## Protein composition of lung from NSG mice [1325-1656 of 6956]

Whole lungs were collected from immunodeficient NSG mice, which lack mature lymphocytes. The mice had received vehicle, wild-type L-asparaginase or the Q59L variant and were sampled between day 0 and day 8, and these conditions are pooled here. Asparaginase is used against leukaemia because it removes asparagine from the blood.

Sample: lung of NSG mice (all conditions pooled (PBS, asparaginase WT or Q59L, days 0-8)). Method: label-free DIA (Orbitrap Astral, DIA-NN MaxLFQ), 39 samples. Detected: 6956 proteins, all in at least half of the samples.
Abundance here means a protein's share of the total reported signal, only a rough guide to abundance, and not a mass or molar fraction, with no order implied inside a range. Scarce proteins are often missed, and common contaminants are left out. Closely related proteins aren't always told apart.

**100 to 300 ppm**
Abcf1 – ATP-binding cassette sub-family F member 1
Ablim1 – Actin-binding LIM protein 1
Ablim3 – Actin-binding LIM protein 3
Adss1 – Adenylosuccinate synthetase isozyme 1
Ago1 – Protein argonaute-1
Agrn – Agrin
Aoc1 – Diamine oxidase [copper-containing]
Ap1g1 – AP-1 complex subunit gamma-1
Apoc1 – Apolipoprotein C-I
Arfip1 – Arfaptin-1
Asl – Argininosuccinate lyase
Ass1 – Argininosuccinate synthase
Atg7 – Ubiquitin-like modifier-activating enzyme ATG7
Atp6v0a1 – V-type proton ATPase 116 kDa subunit a 1
Atxn10 – Ataxin-10
Bag3 – BAG family molecular chaperone regulator 3
Camk1 – Calcium/calmodulin-dependent protein kinase type 1
Cdc37 – Hsp90 co-chaperone Cdc37
Cdc42bpg – Serine/threonine-protein kinase MRCK gamma
Cdc42ep1 – Cdc42 effector protein 1
Cisd1 – CDGSH iron-sulfur domain-containing protein 1
Coa3 – Cytochrome c oxidase assembly factor 3 homolog, mitochondrial
Cops3 – COP9 signalosome complex subunit 3
Coro1b – Coronin-1B
Cryz – Quinone oxidoreductase
Cyp2s1 – Cytochrome P450 2S1
Cystm1 – Cysteine-rich and transmembrane domain-containing protein 1
Daam1 – Disheveled-associated activator of morphogenesis 1
Dbnl – Drebrin-like protein
Dhrs1 – Dehydrogenase/reductase SDR family member 1
Dhx15 – ATP-dependent RNA helicase DHX15
Dlg1 – Disks large homolog 1
Dnajb11 – DnaJ homolog subfamily B member 11
Dock9 – Dedicator of cytokinesis protein 9
Efhd2 – EF-hand domain-containing protein D2
Ehd3 – EH domain-containing protein 3
Eif3i – Eukaryotic translation initiation factor 3 subunit I
Eif4g2 – Eukaryotic translation initiation factor 4 gamma 2
Eif5b – Eukaryotic translation initiation factor 5B
Elob – Elongin-B
Eps15 – Epidermal growth factor receptor substrate 15
Eps8l2 – Epidermal growth factor receptor kinase substrate 8-like protein 2
Gar1 – H/ACA ribonucleoprotein complex subunit 1
Gclm – Glutamate--cysteine ligase regulatory subunit
Gnao1 – Guanine nucleotide-binding protein G(o) subunit alpha
Gp1ba – Platelet glycoprotein Ib alpha chain
Gpd1 – Glycerol-3-phosphate dehydrogenase [NAD(+)], cytoplasmic
Gpld1 – Phosphatidylinositol-glycan-specific phospholipase D
Gps1 – COP9 signalosome complex subunit 1
Hmox2 – Heme oxygenase 2
Hspa4l – Heat shock 70 kDa protein 4L
Iah1 – Isoamyl acetate-hydrolyzing esterase 1 homolog
Iars1 – Isoleucine--tRNA ligase, cytoplasmic
Ilf3 – Interleukin enhancer-binding factor 3
Kars1 – Lysine--tRNA ligase
Kctd12 – BTB/POZ domain-containing protein KCTD12
Kif13b – Kinesin family member 13B
Kpna3 – Importin subunit alpha-4
Lima1 – LIM domain and actin-binding protein 1
Lonp1 – Lon protease homolog, mitochondrial
Lpcat3 – Lysophospholipid acyltransferase 5
Lxn – Latexin
Lypla1 – Acyl-protein thioesterase 1
Lyz2 – Lysozyme C-2
Map1s – Microtubule-associated protein 1S
Mtch1 – Mitochondrial carrier homolog 1
Muc1 – Mucin-1
Myadm – Myeloid-associated differentiation marker
Myo1e – Unconventional myosin-Ie
Naip1 – Baculoviral IAP repeat-containing protein 1a
Ndufa6 – NADH dehydrogenase [ubiquinone] 1 alpha subcomplex subunit 6
Ndufb6 – NADH dehydrogenase [ubiquinone] 1 beta subcomplex subunit 6
Nherf1 – Na(+)/H(+) exchange regulatory cofactor NHE-RF1
Npepl1 – Probable aminopeptidase NPEPL1
Nt5e – 5'-nucleotidase
Nxn – Nucleoredoxin
Oxsr1 – Serine/threonine-protein kinase OSR1
Pcnp – PEST proteolytic signal-containing nuclear protein
Pcyox1 – Prenylcysteine oxidase 1
Pdcd10 – Programmed cell death protein 10
Pdlim7 – PDZ and LIM domain protein 7
Pdxk – Pyridoxal kinase
Pdzd2 – PDZ domain-containing protein 2
Pfas – Phosphoribosylformylglycinamidine synthase
Pfkp – ATP-dependent 6-phosphofructokinase, platelet type
Pip4k2a – Phosphatidylinositol 5-phosphate 4-kinase type-2 alpha
Plaa – Phospholipase A-2-activating protein
Pltp – Phospholipid transfer protein
Plxdc2 – Plexin domain-containing protein 2
Poglut3 – Protein O-glucosyltransferase 3
Ppic – Peptidyl-prolyl cis-trans isomerase C
Ppp1r7 – Protein phosphatase 1 regulatory subunit 7
Ppp2r2a – Serine/threonine-protein phosphatase 2A 55 kDa regulatory subunit B alpha isoform
Preb – Guanine nucleotide-exchange factor SEC12
Prkag1 – 5'-AMP-activated protein kinase subunit gamma-1
Prkar1a – cAMP-dependent protein kinase type I-alpha regulatory subunit
Psmc6 – 26S proteasome regulatory subunit 10B
Psmd12 – 26S proteasome non-ATPase regulatory subunit 12
Psmd6 – 26S proteasome non-ATPase regulatory subunit 6
Psme2 – Proteasome activator complex subunit 2
Qars1 – Glutamine--tRNA ligase
Rab12 – Ras-related protein Rab-12
Rab27a – Ras-related protein Rab-27A
Rabgap1 – Rab GTPase-activating protein 1
Rars1 – Arginine--tRNA ligase, cytoplasmic
Rcn3 – Reticulocalbin-3
Rer1 – Protein RER1
Rexo2 – Oligoribonuclease, mitochondrial
Rida – 2-iminobutanoate/2-iminopropanoate deaminase
Rmdn2 – Regulator of microtubule dynamics protein 2
Rock2 – Rho-associated protein kinase 2
Rpl32 – Large ribosomal subunit protein eL32
Rps11 – Small ribosomal subunit protein uS17
Rtcb – RNA-splicing ligase RtcB homolog
Ruvbl2 – RuvB-like 2
S100g – Protein S100-G
Sae1 – SUMO-activating enzyme subunit 1
Sarnp – SAP domain-containing ribonucleoprotein
Saxo4 – Stabilizer of axonemal microtubules 4
Scn3b – Sodium channel regulatory subunit beta-3
Sdr39u1 – Epimerase family protein SDR39U1
Sec14l4 – SEC14-like protein 4
Sftpc – Surfactant protein C
Shank3 – SH3 and multiple ankyrin repeat domains protein 3
Smarcc2 – SWI/SNF complex subunit SMARCC2
Smc1a – Structural maintenance of chromosomes protein 1A
Snrpg – Small nuclear ribonucleoprotein G
Snu13 – NHP2-like protein 1
Snx9 – Sorting nexin-9
Srsf3 – Serine/arginine-rich splicing factor 3
Srsf4 – Serine/arginine-rich splicing factor 4
Stk25 – Serine/threonine-protein kinase 25
Stx11 – Syntaxin-11
Stxbp1 – Syntaxin-binding protein 1
Stxbp3 – Syntaxin-binding protein 3
Sumo2 – Small ubiquitin-related modifier 2
Synm – Synemin
Tcea1 – Transcription elongation factor A protein 1
Tln2 – Talin-2
Tmx1 – Thioredoxin-related transmembrane protein 1
Tnxb – Tenascin XB
Tollip – Toll-interacting protein
Top2b – DNA topoisomerase 2-beta
Tor1aip1 – Torsin-1A-interacting protein 1
Tpp2 – Tripeptidyl-peptidase 2
U2af2 – Splicing factor U2AF 65 kDa subunit
Urod – Uroporphyrinogen decarboxylase
Vars1 – Valine--tRNA ligase
Vps29 – Vacuolar protein sorting-associated protein 29
Wasl – Actin nucleation-promoting factor WASL
Wnk1 – Serine/threonine-protein kinase WNK1
Xpo1 – Exportin-1
Xpo7 – Exportin-7

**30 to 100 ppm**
Abce1 – ATP-binding cassette sub-family E member 1
Acaca – Acetyl-CoA carboxylase 1
Acad9 – Complex I assembly factor ACAD9, mitochondrial
Acadsb – Short/branched chain specific acyl-CoA dehydrogenase, mitochondrial
Afg3l2 – Mitochondrial inner membrane m-AAA protease component AFG3L2
Aldh3a1 – Aldehyde dehydrogenase, dimeric NADP-preferring
Aldh3b1 – Aldehyde dehydrogenase family 3 member B1
Alg5 – Dolichyl-phosphate beta-glucosyltransferase
Ankrd44 – Serine/threonine-protein phosphatase 6 regulatory ankyrin repeat subunit B
Apex1 – DNA repair nuclease/redox regulator APEX1
Arap1 – Arf-GAP with Rho-GAP domain, ANK repeat and PH domain-containing protein 1
Arpc1a – Actin-related protein 2/3 complex subunit 1A
Asph – Aspartyl/asparaginyl beta-hydroxylase
Atl3 – Atlastin-3
Atp6v0d1 – V-type proton ATPase subunit d 1
Bclaf1 – Bcl-2-associated transcription factor 1
C8b – Complement component C8 beta chain
C9 – Complement component C9
Casp6 – Caspase-6
Cd2ap – CD2-associated protein
Chchd2 – Coiled-coil-helix-coiled-coil-helix domain-containing protein 2
Cisd2 – CDGSH iron-sulfur domain-containing protein 2
Clip1 – CAP-Gly domain-containing linker protein 1
Cnot1 – CCR4-NOT transcription complex subunit 1
Cnpy2 – Protein canopy homolog 2
Cops2 – COP9 signalosome complex subunit 2
Cops4 – COP9 signalosome complex subunit 4
Cops6 – COP9 signalosome complex subunit 6
Cpsf6 – Cleavage and polyadenylation specificity factor subunit 6
Crat – Carnitine O-acetyltransferase
Csde1 – Cold shock domain-containing protein E1
Csnk1a1 – Casein kinase I isoform alpha
Csnk2a1 – Casein kinase II subunit alpha
Ctnnal1 – Alpha-catulin
Ctps1 – CTP synthase 1
Cyth1 – Cytohesin-1
Czib – CXXC motif containing zinc binding protein
Ddi2 – Protein DDI1 homolog 2
Dpp7 – Dipeptidyl peptidase 2
Dpysl5 – Dihydropyrimidinase-related protein 5
Dtna – Dystrobrevin alpha
Dusp3 – Dual specificity protein phosphatase 3
Eif3h – Eukaryotic translation initiation factor 3 subunit H
Elmo1 – Engulfment and cell motility protein 1
Eml1 – Echinoderm microtubule-associated protein-like 1
Endod1 – Endonuclease domain-containing 1 protein
Eng – Endoglin
Ensa – Alpha-endosulfine
Erap1 – Endoplasmic reticulum aminopeptidase 1
Ergic1 – Endoplasmic reticulum-Golgi intermediate compartment protein 1
Exoc7 – Exocyst complex component 7
FAM120A – Constitutive coactivator of PPAR-gamma-like protein 1
Flot1 – Flotillin-1
Fnbp1l – Formin-binding protein 1-like
Ftl1 – Ferritin light chain 1
Fyn – Tyrosine-protein kinase Fyn
Gbe1 – 1,4-alpha-glucan-branching enzyme
Gbp7 – Guanylate-binding protein 7
Glg1 – Golgi apparatus protein 1
Glipr2 – Golgi-associated plant pathogenesis-related protein 1
Gnl1 – Guanine nucleotide-binding protein-like 1
Gnpat – Dihydroxyacetone phosphate acyltransferase
Got1 – Aspartate aminotransferase, cytoplasmic
Gphn – Gephyrin
Hebp1 – Heme-binding protein 1
Hras – GTPase HRas
Hspa2 – Heat shock-related 70 kDa protein 2
Htt – Huntingtin
Huwe1 – E3 ubiquitin-protein ligase HUWE1
Ifi47 – GTP-binding protein
Ipo7 – Importin-7
Isoc1 – Isochorismatase domain-containing protein 1
Ist1 – IST1 homolog
Itga2 – Integrin alpha-2
Itgb2 – Integrin beta-2
Klc1 – Kinesin light chain 1
Lamtor1 – Ragulator complex protein LAMTOR1
Lamtor5 – Ragulator complex protein LAMTOR5
Lman1 – Protein ERGIC-53
Lrch1 – Leucine-rich repeat and calponin homology domain-containing protein 1
Lrrc57 – Leucine-rich repeat-containing protein 57
Lrrfip1 – Leucine-rich repeat flightless-interacting protein 1
Lsm3 – U6 snRNA-associated Sm-like protein LSm3
Lsm8 – U6 snRNA-associated Sm-like protein LSm8
M6pr – Cation-dependent mannose-6-phosphate receptor
Mark2 – Serine/threonine-protein kinase MARK2
Mesd – LRP chaperone MESD
Mmrn2 – Multimerin-2
Msra – Mitochondrial peptide methionine sulfoxide reductase
Mtx1 – Metaxin-1
Nagk – N-acetyl-D-glucosamine kinase
Napg – Gamma-soluble NSF attachment protein
Ndufc2 – NADH dehydrogenase [ubiquinone] 1 subunit C2
Ndufs7 – NADH dehydrogenase [ubiquinone] iron-sulfur protein 7, mitochondrial
Ndufs8 – NADH dehydrogenase [ubiquinone] iron-sulfur protein 8, mitochondrial
Ndufv1 – NADH dehydrogenase [ubiquinone] flavoprotein 1, mitochondrial
Nfs1 – Cysteine desulfurase
Nif3l1 – NIF3-like protein 1
Nipsnap2 – Protein NipSnap homolog 2
Nol3 – Nucleolar protein 3
Nrm – Nurim
Numb – Protein numb homolog
Olfml3 – Olfactomedin-like protein 3
Opa1 – Dynamin-like GTPase OPA1, mitochondrial
Oplah – 5-oxoprolinase
Osbp – Oxysterol-binding protein 1
Pald1 – Paladin
Park7 – Parkinson disease protein 7 homolog
Parp1 – Poly [ADP-ribose] polymerase 1
Pdcd6 – Programmed cell death protein 6
Pds5b – Sister chromatid cohesion protein PDS5 homolog B
Pfdn2 – Prefoldin subunit 2
Pi4ka – Phosphatidylinositol 4-kinase alpha
Pigt – GPI-anchor transamidase component PIGT
Pir – Pirin
Plin3 – Perilipin-3
Plpbp – Pyridoxal phosphate homeostasis protein
Plscr3 – Phospholipid scramblase 3
Pon2 – Serum paraoxonase/arylesterase 2
Ppp1cc – Serine/threonine-protein phosphatase PP1-gamma catalytic subunit
Ppp1r12b – Protein phosphatase 1 regulatory subunit 12B
Ppp6r1 – Serine/threonine-protein phosphatase 6 regulatory subunit 1
Prkacb – cAMP-dependent protein kinase catalytic subunit beta
Prkcd – Protein kinase C delta type
Psd4 – PH and SEC7 domain-containing protein 4
Psmd9 – 26S proteasome non-ATPase regulatory subunit 9
Ptgr2 – Prostaglandin reductase 2
Ptgr3 – Prostaglandin reductase-3
Ptpn6 – Tyrosine-protein phosphatase non-receptor type 6
Q91V76 – Ester hydrolase C11orf54 homolog
Rab3gap1 – Rab3 GTPase-activating protein catalytic subunit
Rab4b – Ras-related protein Rab-4B
Rab9a – Ras-related protein Rab-9A
Rai14 – Ankycorbin
Rbbp7 – Histone-binding protein RBBP7
Rbm39 – RNA-binding protein 39
Rdh11 – Retinol dehydrogenase 11
Rnf213 – E3 ubiquitin-protein ligase RNF213
Rps20 – Small ribosomal subunit protein uS10
Rps23 – Small ribosomal subunit protein uS12
Sart3 – Spliceosome associated factor 3, U4/U6 recycling protein
Sdcbp – Syntenin-1
Sec14l2 – SEC14-like protein 2
Septin2 – Septin-2
Serpinf1 – Pigment epithelium-derived factor
Sf3a1 – Splicing factor 3A subunit 1
Sf3b2 – Splicing factor 3B subunit 2
Sh3gl1 – Endophilin-A2
Slc34a2 – Sodium-dependent phosphate transport protein 2B
Slc6a14 – Sodium- and chloride-dependent neutral and basic amino acid transporter B(0+)
Smurf1 – E3 ubiquitin-protein ligase SMURF1
Snx1 – Sorting nexin-1
Sort1 – Sortilin
Spag9 – C-Jun-amino-terminal kinase-interacting protein 4
Stk24 – Serine/threonine-protein kinase 24
Strap – Serine-threonine kinase receptor-associated protein
Suclg2 – Succinate--CoA ligase [GDP-forming] subunit beta, mitochondrial
Supt16h – FACT complex subunit SPT16
Svil – Supervillin
Synpo – Synaptopodin
Tax1bp3 – Tax1-binding protein 3
Tfam – Transcription factor A, mitochondrial
Tgfbi – Transforming growth factor-beta-induced protein ig-h3
Tmx4 – Thioredoxin-related transmembrane protein 4
Tnni3 – Troponin I, cardiac muscle
Top1 – DNA topoisomerase 1
Tsc22d4 – TSC22 domain family protein 4
Ttc38 – Tetratricopeptide repeat protein 38
Uap1l1 – UDP-N-acetylhexosamine pyrophosphorylase-like protein 1
Ubap2l – Ubiquitin-associated protein 2-like
Ube2k – Ubiquitin-conjugating enzyme E2 K
Ube2m – NEDD8-conjugating enzyme Ubc12
Unc119b – Protein unc-119 homolog B
Usp14 – Ubiquitin carboxyl-terminal hydrolase 14
Vamp2 – Vesicle-associated membrane protein 2
Vapb – Vesicle-associated membrane protein-associated protein B
Vcpip1 – Deubiquitinating protein VCPIP1
Vma21 – Vacuolar ATPase assembly integral membrane protein Vma21
Wdr12 – Ribosome biogenesis protein WDR12